== peptidylprolyl isomerase (PPID), Equus caballus [F7DFM9] ==

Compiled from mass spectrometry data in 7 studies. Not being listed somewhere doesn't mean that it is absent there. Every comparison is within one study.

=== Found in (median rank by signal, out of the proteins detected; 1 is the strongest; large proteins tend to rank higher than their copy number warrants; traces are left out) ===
  myofibroblasts: rank 660 of 3200 (1 study)
  endometrium: rank 720 of 2000 (1 study)
  right ventricle: rank 1100 of 4600 (1 study)
  right atrium: rank 1100 of 3900 (2 studies, 940 to 1200)
  left ventricle: rank 1100 of 3600 (2 studies, 900 to 1200)
  left atrium: rank 1100 of 3100 (3 studies, 920 to 1300)
  superficial digital flexor tendon: rank 1900 of 4600 (1 study)
  articular cartilage: rank 1600 of 3000 (1 study)
  common digital extensor tendon: rank 1900 of 3800 (1 study)
  deep digital flexor tendon: rank 2000 of 3900 (1 study)